Drosophila melanogaster small monomeric GTPase (Rap2l)

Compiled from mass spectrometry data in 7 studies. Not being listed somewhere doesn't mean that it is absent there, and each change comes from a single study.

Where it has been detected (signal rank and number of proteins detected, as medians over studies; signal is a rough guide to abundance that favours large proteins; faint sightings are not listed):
  prepupa	rank 2400 of 6900 (1 study)
  head	rank 2200 of 5800 (2 studies, 1800 to 2600)
  larva	rank 2500 of 5100 (2 studies, 2300 to 2700)
  testis	rank 3500 of 5700 (1 study)

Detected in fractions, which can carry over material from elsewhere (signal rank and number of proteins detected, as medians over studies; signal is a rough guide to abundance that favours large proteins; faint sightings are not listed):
  L2-4 cells, final pellet	rank 680 of 3300 (1 study)
  L2-4 cells, membranes	rank 850 of 3900 (1 study)
  L2-4 cells, cytoplasm	rank 990 of 3300 (1 study)

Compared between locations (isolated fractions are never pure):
  Drosophila melanogaster | jump muscle vs flight muscle | 1.4× higher (n=2)